**BT_2749 (Putative membrane-associated HD superfamily hydrolase) in Bacteroides thetaiotaomicron**

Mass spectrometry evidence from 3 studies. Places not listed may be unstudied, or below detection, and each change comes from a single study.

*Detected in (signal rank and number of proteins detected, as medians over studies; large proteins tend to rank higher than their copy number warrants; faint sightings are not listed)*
- cultured cells | #1400 of 2200 (1 study)

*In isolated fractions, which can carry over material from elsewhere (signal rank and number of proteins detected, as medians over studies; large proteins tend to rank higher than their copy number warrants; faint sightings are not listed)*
- cultured cells, membranes | #530 of 3200 (1 study)

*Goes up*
- egg-white protein vs glucose as sole carbon source, in Bacteroides thetaiotaomicron VPI-5482 cultures in minimal medium: 3.1× (n=3)
- mucin vs glucose as sole carbon source, in Bacteroides thetaiotaomicron VPI-5482 cultures in minimal medium: 2.7× (n=3)
- soy protein vs glucose as sole carbon source, in Bacteroides thetaiotaomicron VPI-5482 cultures in minimal medium: 2.6× (n=3)
- BT1221 (G6PDH) deletion vs wild type, in whole cells of Bacteroides thetaiotaomicron VPI-5482: 2.7× (n=6)